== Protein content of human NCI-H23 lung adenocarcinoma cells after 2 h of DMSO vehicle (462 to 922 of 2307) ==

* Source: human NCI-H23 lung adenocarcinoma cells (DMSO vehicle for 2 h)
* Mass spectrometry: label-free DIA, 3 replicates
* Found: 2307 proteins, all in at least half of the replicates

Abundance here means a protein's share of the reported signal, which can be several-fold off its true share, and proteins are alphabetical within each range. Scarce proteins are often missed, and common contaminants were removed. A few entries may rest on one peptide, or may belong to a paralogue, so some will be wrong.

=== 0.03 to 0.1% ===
ACLY (ATP-citrate synthase); ACP1 (Low molecular weight phosphotyrosine protein phosphatase); ATP5PB (ATP synthase peripheral stalk subunit b, mitochondrial); BTF3L4 (Transcription factor BTF3 homolog 4); CDK1 (Cyclin-dependent kinase 1); CKB (Creatine kinase B-type); COPA (Coatomer subunit alpha); CS (Citrate synthase, mitochondrial); DYNC1H1 (Cytoplasmic dynein 1 heavy chain 1); EFTUD2 (116 kDa U5 small nuclear ribonucleoprotein component); ESD (S-formylglutathione hydrolase); ETFB (Electron transfer flavoprotein subunit beta); GOT2 (Aspartate aminotransferase, mitochondrial); GRPEL1 (GrpE protein homolog 1, mitochondrial); H1-0 (Histone H1.0); HMGB1/HMGB2 (High mobility group protein B1); IPO5 (Importin-5); MRTO4 (mRNA turnover protein 4 homolog); NAMPT (Nicotinamide phosphoribosyltransferase); NOLC1 (Nucleolar and coiled-body phosphoprotein 1); NUMA1 (Nuclear mitotic apparatus protein 1); OAT (Ornithine aminotransferase, mitochondrial); PGAM5 (Serine/threonine-protein phosphatase PGAM5, mitochondrial); PPAT (Amidophosphoribosyltransferase); PPP2R1A (Serine/threonine-protein phosphatase 2A 65 kDa regulatory subunit A alpha isoform); PRMT5 (Protein arginine N-methyltransferase 5); PRPF8 (Pre-mRNA-processing-splicing factor 8); QARS1 (Glutamine--tRNA ligase); RAB11B/RAB11A (Ras-related protein Rab-11B).
RPL28 (Large ribosomal subunit protein eL28); RPN1 (Dolichyl-diphosphooligosaccharide--protein glycosyltransferase subunit 1); RPS10P5/RPS10 (Putative ribosomal protein eS10-like); RRS1 (Ribosome biogenesis regulatory protein homolog); SERBP1 (SERPINE1 mRNA-binding protein 1); TBCB (Tubulin-folding cofactor B); TMEM33 (Transmembrane protein 33); VPS26A (Vacuolar protein sorting-associated protein 26A).

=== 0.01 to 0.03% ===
AARS1 (Alanine--tRNA ligase, cytoplasmic); ABCF1 (ATP-binding cassette sub-family F member 1); ACADVL (Very long-chain specific acyl-CoA dehydrogenase, mitochondrial); ACOT13 (Acyl-coenzyme A thioesterase 13); ACSL3 (Fatty acid CoA ligase Acsl3); ACTL6A (Actin-like protein 6A); ACTR1A (Alpha-centractin); ADAR (Double-stranded RNA-specific adenosine deaminase); ADH5 (Alcohol dehydrogenase class-3); ADK (Adenosine kinase); ADRM1 (Proteasomal ubiquitin receptor ADRM1); ADSL (Adenylosuccinate lyase); AHCYL1/AHCYL2 (S-adenosylhomocysteine hydrolase-like protein 1).
AIFM1 (Apoptosis-inducing factor 1, mitochondrial); AIMP1 (Aminoacyl tRNA synthase complex-interacting multifunctional protein 1); ALDH1B1 (Aldehyde dehydrogenase X, mitochondrial); ALYREF (THO complex subunit 4); ANP32E (Acidic leucine-rich nuclear phosphoprotein 32 family member E); AP2B1/AP1B1 (AP-2 complex subunit beta); AP5Z1 (AP-5 complex subunit zeta-1); API5 (Apoptosis inhibitor 5); ARCN1 (Coatomer subunit delta); ARF5 (ADP-ribosylation factor 5); ARPC1B (Actin-related protein 2/3 complex subunit 1B); ARPC3 (Actin-related protein 2/3 complex subunit 3); ASNS (Asparagine synthetase [glutamine-hydrolyzing]).
ATG7 (Ubiquitin-like modifier-activating enzyme ATG7); ATP2A2 (Sarcoplasmic/endoplasmic reticulum calcium ATPase 2); ATP5F1C (ATP synthase F(1) complex subunit gamma, mitochondrial); ATP5PO (ATP synthase peripheral stalk subunit OSCP, mitochondrial); ATP6V1B2 (V-type proton ATPase subunit B, brain isoform); ATXN2L (Ataxin-2-like protein); BACC1 (BPTF-associated chromatin complex component 1); BAG6 (Large proline-rich protein BAG6); BANF1 (Barrier-to-autointegration factor); BCAP31 (B-cell receptor-associated protein 31); BCLAF1 (Bcl-2-associated transcription factor 1); BLMH (Bleomycin hydrolase); BOLA2 (BolA-like protein 2).
BOP1 (Ribosome biogenesis protein BOP1); BRIX1 (Ribosome biogenesis protein BRX1 homolog); BTF3 (Transcription factor BTF3); BZW1 (eIF5-mimic protein 2); BZW2 (eIF5-mimic protein 1); C11orf98 (Uncharacterized protein C11orf98); CAD (Multifunctional protein CAD); CALU (Calumenin); CAPN2 (Calpain-2 catalytic subunit); CAPRIN1 (Caprin-1); CAPZA2 (F-actin-capping protein subunit alpha-2); CAPZB (F-actin-capping protein subunit beta); CARS1 (Cysteine--tRNA ligase, cytoplasmic).
CAST (Calpastatin); CAVIN1 (Caveolae-associated protein 1); CCAR2 (Cell cycle and apoptosis regulator protein 2); CCDC124 (Coiled-coil domain-containing protein 124); CD151 (CD151 antigen); CD2AP (CD2-associated protein); CDC20 (Cell division cycle protein 20 homolog); CDC42 (Cell division control protein 42 homolog); CDC5L (Cell division cycle 5-like protein); CDV3 (Protein CDV3 homolog); CEPT1 (Choline/ethanolaminephosphotransferase 1); CHCHD2/CHCHD2P9 (Coiled-coil-helix-coiled-coil-helix domain-containing protein 2); CHCHD3 (MICOS complex subunit MIC19).
CHD4 (Chromodomain-helicase-DNA-binding protein 4); CHRAC1 (Chromatin accessibility complex protein 1); CLUH (Clustered mitochondria protein homolog); COLGALT1 (Procollagen galactosyltransferase 1); COPB2 (Coatomer subunit beta'); COPG1/COPG2 (Coatomer subunit gamma-1); COPS3 (COP9 signalosome complex subunit 3); COPS4 (COP9 signalosome complex subunit 4); COPZ1 (Coatomer subunit zeta-1); CORO1B (Coronin-1B); CORO1C (Coronin-1C); COX4I1 (Cytochrome c oxidase subunit 4 isoform 1, mitochondrial); COX5A (Cytochrome c oxidase subunit 5A, mitochondrial).
CPSF6 (Cleavage and polyadenylation specificity factor subunit 6); CRIP1 (Cysteine-rich protein 1); CRYZ (Quinone oxidoreductase); CSTF2 (Cleavage stimulation factor subunit 2); CTBP2/CTBP1 (C-terminal-binding protein 2); CTNNBL1 (Beta-catenin-like protein 1); CTSD (Cathepsin D); CUTA (Protein CutA); DAZAP1 (DAZ-associated protein 1); DCTN2 (Dynactin subunit 2); DCTPP1 (dCTP pyrophosphatase 1); DDB1 (DNA damage-binding protein 1); DDX17 (Probable ATP-dependent RNA helicase DDX17).
DDX18 (ATP-dependent RNA helicase DDX18); DDX19A/DDX19B (ATP-dependent RNA helicase DDX19A); DDX27 (Probable ATP-dependent RNA helicase DDX27); DDX42 (ATP-dependent RNA helicase DDX42); DDX47 (Probable ATP-dependent RNA helicase DDX47); DDX6 (Probable ATP-dependent RNA helicase DDX6); DEK (Protein DEK); DFFA (DNA fragmentation factor subunit alpha); DHX15 (ATP-dependent RNA helicase DHX15); DLAT (Dihydrolipoyllysine-residue acetyltransferase component of pyruvate dehydrogenase complex, mitochondrial); DNAAF5 (Dynein axonemal assembly factor 5); DNAJA1 (DnaJ homolog subfamily A member 1); DNAJA2 (DnaJ homolog subfamily A member 2).
DNAJB7 (DnaJ homolog subfamily B member 7); DNAJC2 (DnaJ homolog subfamily C member 2); DNAJC7 (DnaJ homolog subfamily C member 7); DNAJC8 (DnaJ homolog subfamily C member 8); DPP3 (Dipeptidyl peptidase 3); DRG1 (Developmentally-regulated GTP-binding protein 1); DSTN (Destrin); DUSP23 (Dual specificity protein phosphatase 23); ECH1 (Delta(3,5)-Delta(2,4)-dienoyl-CoA isomerase, mitochondrial); ECHS1 (Enoyl-CoA hydratase, mitochondrial); EDF1 (Endothelial differentiation-related factor 1); EHD1/EHD3 (EH domain-containing protein 1); EIF2S2 (Eukaryotic translation initiation factor 2 subunit 2).
EIF3D (Eukaryotic translation initiation factor 3 subunit D); EIF3I (Eukaryotic translation initiation factor 3 subunit I); EIF3J (Eukaryotic translation initiation factor 3 subunit J); EIF3L (Eukaryotic translation initiation factor 3 subunit L); EIF4G2 (Eukaryotic translation initiation factor 4 gamma 2); EIF5B (Eukaryotic translation initiation factor 5B); ELOB (Elongin-B); ERP29 (Endoplasmic reticulum resident protein 29); EWSR1 (RNA-binding protein EWS); EXOSC4 (Exosome complex component RRP41); EZR (Ezrin); FABP5 (Fatty acid-binding protein 5); FEN1 (Flap endonuclease 1).
FHL1 (Four and a half LIM domains protein 1); FHL2 (Four and a half LIM domains protein 2); FKBP1A (Peptidyl-prolyl cis-trans isomerase FKBP1A); FKBP3 (Peptidyl-prolyl cis-trans isomerase FKBP3); FLNB (Filamin-B); FUBP3 (Far upstream element-binding protein 3); FXR2/FXR1 (RNA-binding protein FXR2); G3BP2 (Ras GTPase-activating protein-binding protein 2); G6PD (Glucose-6-phosphate 1-dehydrogenase); GALK1 (Galactokinase); GAR1 (H/ACA ribonucleoprotein complex subunit 1); GCN1 (Stalled ribosome sensor GCN1); GGCT (Gamma-glutamylcyclotransferase).
GLOD4 (Glyoxalase domain-containing protein 4); GLRX3 (Glutaredoxin-3); GMFB (Glia maturation factor beta); GNAL/GNAI3/GNAS/… (Guanine nucleotide-binding protein G(olf) subunit alpha); GNG12 (Guanine nucleotide-binding protein G(I)/G(S)/G(O) subunit gamma-12); GNL3 (Guanine nucleotide-binding protein-like 3); GOLT1B (Vesicle transport protein GOT1B); GOT1 (Aspartate aminotransferase, cytoplasmic); GPD2 (Glycerol-3-phosphate dehydrogenase, mitochondrial); GPI (Glucose-6-phosphate isomerase); GPS1 (COP9 signalosome complex subunit 1); GRHPR (Glyoxylate reductase/hydroxypyruvate reductase); GRWD1 (Glutamate-rich WD repeat-containing protein 1).
GSPT2/GSPT1 (Eukaryotic peptide chain release factor GTP-binding subunit ERF3B); GSR (Glutathione reductase, mitochondrial); GSS (Glutathione synthetase); GSTM3/GSTM5/GSTM2 (Glutathione S-transferase Mu 3); GTPBP4 (GTP-binding protein 4); H2AZ1/H2AZ2 (Histone H2A.Z); HADHA (Trifunctional enzyme subunit alpha, mitochondrial); HADHB (Trifunctional enzyme subunit beta, mitochondrial); HARS1/HARS2 (Histidine--tRNA ligase, cytoplasmic); HAT1 (Histone acetyltransferase type B catalytic subunit); HCFC1 (Host cell factor 1); HEATR1 (HEAT repeat-containing protein 1); HGS (Hepatocyte growth factor-regulated tyrosine kinase substrate).
HINT2 (Adenosine 5'-monophosphoramidase HINT2); HMGA1 (High mobility group protein HMG-I/HMG-Y); HMGA2 (High mobility group protein HMGI-C); HMGB3 (High mobility group protein B3); HNRNPA3 (Heterogeneous nuclear ribonucleoprotein A3); HNRNPR (Heterogeneous nuclear ribonucleoprotein R); HNRNPUL1 (Heterogeneous nuclear ribonucleoprotein U-like protein 1); HPRT1 (Hypoxanthine-guanine phosphoribosyltransferase); HSD17B4 (Peroxisomal multifunctional enzyme type 2); HSP90AB4P (Putative heat shock protein HSP 90-beta 4); IARS1 (Isoleucine--tRNA ligase, cytoplasmic); ICAM1 (Intercellular adhesion molecule 1); IDH1 (Isocitrate dehydrogenase [NADP] cytoplasmic).
IMMT (MICOS complex subunit MIC60); IMP3 (U3 small nucleolar ribonucleoprotein protein IMP3); INA (Alpha-internexin); ITGB1 (Integrin beta-1); ITGB6 (Integrin beta-6); JPT2 (Jupiter microtubule associated homolog 2); KARS1 (Lysine--tRNA ligase); KDM2A (Lysine-specific demethylase 2A); KIF5B/KIF5A/KIF5C (Kinesin-1 heavy chain); KPNA1 (Importin subunit alpha-5); KPNA4 (Importin subunit alpha-3); KPNA6 (Importin subunit alpha-7); KRR1 (KRR1 small subunit processome component homolog).
KTN1 (Kinectin); LAMP1 (Lysosome-associated membrane glycoprotein 1); LAMP2 (Lysosome-associated membrane glycoprotein 2); LANCL1 (Glutathione S-transferase LANCL1); LARS1 (Leucine--tRNA ligase, cytoplasmic); LASP1 (LIM and SH3 domain protein 1); LIMA1 (LIM domain and actin-binding protein 1); LMAN2 (Vesicular integral-membrane protein VIP36); LRRC47 (Leucine-rich repeat-containing protein 47); LSM3 (U6 snRNA-associated Sm-like protein LSm3); LSM7 (U6 snRNA-associated Sm-like protein LSm7); LTA4H (Leukotriene A-4 hydrolase); LUC7L2/LUC7L (Putative RNA-binding protein Luc7-like 2).
MAGOH/MAGOHB (Protein mago nashi homolog); MAK/YES1/FGFR2/… (Serine/threonine-protein kinase MAK); MAP2K3 (Dual specificity mitogen-activated protein kinase kinase 3); MAP4 (Microtubule-associated protein 4); MAPRE1 (Microtubule-associated protein RP/EB family member 1); MAT2A (S-adenosylmethionine synthase isoform type-2); MCM7 (DNA replication licensing factor MCM7); METAP1 (Methionine aminopeptidase 1); METTL1 (tRNA (guanine-N(7)-)-methyltransferase); MMP3 (Stromelysin-1); MSH2 (DNA mismatch repair protein Msh2); MSH6 (DNA mismatch repair protein Msh6); MTHFD1L (Monofunctional C1-tetrahydrofolate synthase, mitochondrial).
MTHFD2 (Bifunctional methylenetetrahydrofolate dehydrogenase/cyclohydrolase, mitochondrial); MTPN (Myotrophin); MTX1 (Metaxin-1); MYG1 (MYG1 exonuclease); MYOF (Myoferlin); NACA (Nascent polypeptide-associated complex subunit alpha); NARS1 (Asparagine--tRNA ligase, cytoplasmic); NAT10 (RNA cytidine acetyltransferase); NAXE (NAD(P)H-hydrate epimerase); NCAPD2 (Condensin complex subunit 1); NCLN (BOS complex subunit NCLN); NDUFS2 (NADH dehydrogenase [ubiquinone] iron-sulfur protein 2, mitochondrial); NDUFS3 (NADH dehydrogenase [ubiquinone] iron-sulfur protein 3, mitochondrial).
NDUFV2 (NADH dehydrogenase [ubiquinone] flavoprotein 2, mitochondrial); NHERF1 (Na(+)/H(+) exchange regulatory cofactor NHE-RF1); NMT1/NMT2 (Glycylpeptide N-tetradecanoyltransferase 1); NNMT (Nicotinamide N-methyltransferase); NOP56 (Nucleolar protein 56); NOP58 (Nucleolar protein 58); NPEPPSL1/NPEPPS (Puromycin-sensitive aminopeptidase-like protein); NRDC (Nardilysin); NSF (Vesicle-fusing ATPase); NTMT1 (N-terminal Xaa-Pro-Lys N-methyltransferase 1); NUDCD2 (NudC domain-containing protein 2); NUDT5 (ADP-sugar pyrophosphatase); NUP155 (Nuclear pore complex protein Nup155).
NUP93 (Nuclear pore complex protein Nup93); P4HB (Protein disulfide-isomerase); PAPSS2 (Bifunctional 3'-phosphoadenosine 5'-phosphosulfate synthase 2); PBDC1 (Protein PBDC1); PDAP1 (28 kDa heat- and acid-stable phosphoprotein); PDCD5 (Programmed cell death protein 5); PDHA1 (Pyruvate dehydrogenase E1 component subunit alpha, somatic form, mitochondrial); PDLIM7 (PDZ and LIM domain protein 7); PEA15 (Astrocytic phosphoprotein PEA-15); PEPD (Xaa-Pro dipeptidase); PFAS (Phosphoribosylformylglycinamidine synthase); PFDN4 (Prefoldin subunit 4); PFKM/PFKL (ATP-dependent 6-phosphofructokinase, muscle type).
PGD (6-phosphogluconate dehydrogenase, decarboxylating); PGLS (6-phosphogluconolactonase); PLIN3 (Perilipin-3); PMVK (Phosphomevalonate kinase); PNP (Purine nucleoside phosphorylase); PNPT1 (Polyribonucleotide nucleotidyltransferase 1, mitochondrial); POLD1 (DNA polymerase delta catalytic subunit); POLDIP2 (Polymerase delta-interacting protein 2); POLR1C (DNA-directed RNA polymerases I and III subunit RPAC1); POR (NADPH--cytochrome P450 reductase); PPA2 (Inorganic pyrophosphatase 2, mitochondrial); PPAN (Suppressor of SWI4 1 homolog); PPM1G (Protein phosphatase 1G).
PPP1CA (Serine/threonine-protein phosphatase PP1-alpha catalytic subunit); PPP2CB/PPP2CA (Serine/threonine-protein phosphatase 2A catalytic subunit beta isoform); PRKCSH (Glucosidase 2 subunit beta); PRMT1 (Protein arginine N-methyltransferase 1); PRPF6 (Pre-mRNA-processing factor 6); PRPS1/PRPS1L1/PRPS2 (Ribose-phosphate pyrophosphokinase 1); PSAT1 (Phosphoserine aminotransferase); PSMB1 (Proteasome subunit beta type-1); PSMB2 (Proteasome subunit beta type-2); PSMB3 (Proteasome subunit beta type-3); PSMB4 (Proteasome subunit beta type-4); PSMB5 (Proteasome subunit beta type-5); PSMB7 (Proteasome subunit beta type-7).
PSMB9 (Proteasome subunit beta type-9); PSMC2 (26S proteasome regulatory subunit 7); PSMD1 (26S proteasome non-ATPase regulatory subunit 1); PSMD11 (26S proteasome non-ATPase regulatory subunit 11); PSMD13 (26S proteasome non-ATPase regulatory subunit 13); PSMD14 (26S proteasome non-ATPase regulatory subunit 14); PSMD2 (26S proteasome non-ATPase regulatory subunit 2); PSMD3 (26S proteasome non-ATPase regulatory subunit 3); PSMD4/PIPSL (26S proteasome non-ATPase regulatory subunit 4); PSMD6 (26S proteasome non-ATPase regulatory subunit 6); PSMD7 (26S proteasome non-ATPase regulatory subunit 7); PTBP2 (Polypyrimidine tract-binding protein 2); PYCR1/PYCR2 (Pyrroline-5-carboxylate reductase 1, mitochondrial).
QNG1 (Queuosine 5'-phosphate N-glycosylase/hydrolase); RAB1A/RAB1B (Ras-related protein Rab-1A); RAB2A (Ras-related protein Rab-2A); RAB6B/RAB6A (Ras-related protein Rab-6B); RALY (RNA-binding protein Raly); RANGAP1 (Ran GTPase-activating protein 1); RAP1A/RAP1B/RAP1BL (Ras-related protein Rap-1A); RBM14 (RNA-binding protein 14); RBM15 (RNA-binding protein 15); RBM8A (RNA-binding protein 8A); RHOA/RHOC/RHOB (Transforming protein RhoA); RNPEP (Aminopeptidase B); RPA1 (Replication protein A 70 kDa DNA-binding subunit).
RPL32 (Large ribosomal subunit protein eL32); RPL39/RPL39P5 (Large ribosomal subunit protein eL39); RPL9 (Large ribosomal subunit protein uL6); RPRD1B (Regulation of nuclear pre-mRNA domain-containing protein 1B); RPS17 (Small ribosomal subunit protein eS17); RPS24 (Small ribosomal subunit protein eS24); RRP1 (Ribosomal RNA processing protein 1 homolog A); RRP12 (RRP12-like protein); RRP9 (U3 small nucleolar RNA-interacting protein 2); RSU1 (Ras suppressor protein 1); SAFB (Scaffold attachment factor B1); SART3 (Spliceosome associated factor 3, U4/U6 recycling protein); SCAMP3 (Secretory carrier-associated membrane protein 3).
SEC13 (Protein SEC13 homolog); SEC22B (Vesicle-trafficking protein SEC22b); SEC31A (Protein transport protein Sec31A); SEC61A2/SEC61A1 (Protein transport protein Sec61 subunit alpha isoform 2); SEPTIN2 (Septin-2); SEPTIN6/SEPTIN8/SEPTIN11 (Septin-6); SERPINH1 (Serpin H1); SF1 (Splicing factor 1); SF3A3 (Splicing factor 3A subunit 3); SF3B1 (Splicing factor 3B subunit 1); SF3B2 (Splicing factor 3B subunit 2); SFN (14-3-3 protein sigma); SGTA (Small glutamine-rich tetratricopeptide repeat-containing protein alpha).
SH3BGRL3 (SH3 domain-binding glutamic acid-rich-like protein 3); SKP1 (S-phase kinase-associated protein 1); SLC1A5 (Neutral amino acid transporter B(0)); SLC25A13 (Electrogenic aspartate/glutamate antiporter SLC25A13, mitochondrial); SLC3A2 (Amino acid transporter heavy chain SLC3A2); SLC7A5 (Large neutral amino acids transporter small subunit 1); SMAD9/SMAD2/SMAD3 (Mothers against decapentaplegic homolog 9); SMU1 (WD40 repeat-containing protein SMU1); SNRNP200 (U5 small nuclear ribonucleoprotein 200 kDa helicase); SNRPA/SNRPB2 (U1 small nuclear ribonucleoprotein A); SNRPA1 (U2 small nuclear ribonucleoprotein A'); SNRPD1 (Small nuclear ribonucleoprotein Sm D1); SNRPE (Small nuclear ribonucleoprotein E).
SNU13 (NHP2-like protein 1); SNX12 (Sorting nexin-12); SNX2 (Sorting nexin-2); SOD1 (Superoxide dismutase [Cu-Zn]); SON (Protein SON); SORD (Sorbitol dehydrogenase); SPR (Sepiapterin reductase); SPTAN1 (Spectrin alpha chain, non-erythrocytic 1); SPTBN1 (Spectrin beta chain, non-erythrocytic 1); SRI (Sorcin); SRP14 (Signal recognition particle 14 kDa protein); SRP68 (Signal recognition particle subunit SRP68); SRP9 (Signal recognition particle 9 kDa protein).
SRRT (Serrate RNA effector molecule homolog); SRSF1 (Serine/arginine-rich splicing factor 1); SRSF5 (Serine/arginine-rich splicing factor 5); SRSF9 (Serine/arginine-rich splicing factor 9); ST13P4/ST13 (Putative protein FAM10A4); STAT1 (Signal transducer and activator of transcription 1-alpha/beta); STAT3 (Signal transducer and activator of transcription 3); STAU1 (Double-stranded RNA-binding protein Staufen homolog 1); SUPT4H1 (Transcription elongation factor SPT4); SYPL1 (Synaptophysin-like protein 1); TAP1 (Antigen peptide transporter 1); TBC1D8B (TBC1 domain family member 8B); TBCA (Tubulin-specific chaperone A).
TBL3 (Transducin beta-like protein 3); TCERG1 (Transcription elongation regulator 1); TCOF1 (Treacle protein); THRAP3 (Thyroid hormone receptor-associated protein 3); TIGAR (Fructose-2,6-bisphosphatase TIGAR); TIMM8A (Mitochondrial import inner membrane translocase subunit Tim8 A); TK1 (Thymidine kinase, cytosolic); TM9SF3 (Transmembrane 9 superfamily member 3); TMCO1 (Calcium load-activated calcium channel); TMEM109 (Voltage-gated monoatomic cation channel TMEM109); TMSB10 (Thymosin beta-10); TMX1 (Thioredoxin-related transmembrane protein 1); TOMM70 (Mitochondrial import receptor subunit TOM70).
TOP1 (DNA topoisomerase 1); TOP2A (DNA topoisomerase 2-alpha); TRA2A (Transformer-2 protein homolog alpha); TRAPPC3 (Trafficking protein particle complex subunit 3); TRIM28 (Transcription intermediary factor 1-beta); TSN (Translin); TUBG2/TUBG1 (Tubulin gamma-2 chain); TXNDC12 (Thioredoxin domain-containing protein 12); TXNDC17 (Thioredoxin domain-containing protein 17); U2AF2 (Splicing factor U2AF 65 kDa subunit); U2SURP (U2 snRNP-associated SURP motif-containing protein); UBA2 (SUMO-activating enzyme subunit 2); UBL5 (Ubiquitin-like protein 5).
UBLCP1 (Ubiquitin-like domain-containing CTD phosphatase 1); UBQLN4 (Ubiquilin-4); UBXN1 (UBX domain-containing protein 1); UFD1 (Ubiquitin recognition factor in ER-associated degradation protein 1); UFM1 (Ubiquitin-fold modifier 1); UGP2 (UTP--glucose-1-phosphate uridylyltransferase); UHRF1 (E3 ubiquitin-protein ligase UHRF1); UMPS (Uridine 5'-monophosphate synthase); UPF1 (Regulator of nonsense transcripts 1); UQCRC1 (Cytochrome b-c1 complex subunit 1, mitochondrial); UQCRFS1/UQCRFS1P1 (Cytochrome b-c1 complex subunit Rieske, mitochondrial); UQCRH (Cytochrome b-c1 complex subunit 6, mitochondrial); UTP20 (Small subunit processome component 20 homolog).
VAPA (Vesicle-associated membrane protein-associated protein A); WBP11 (WW domain-binding protein 11); WDR43 (WD repeat-containing protein 43); XPO5 (Exportin-5); XPOT (Exportin-T); YBX2/YBX1/YBX3 (Y-box-binding protein 2); ZC3H15 (Zinc finger CCCH domain-containing protein 15); ZNF207 (BUB3-interacting and GLEBS motif-containing protein ZNF207).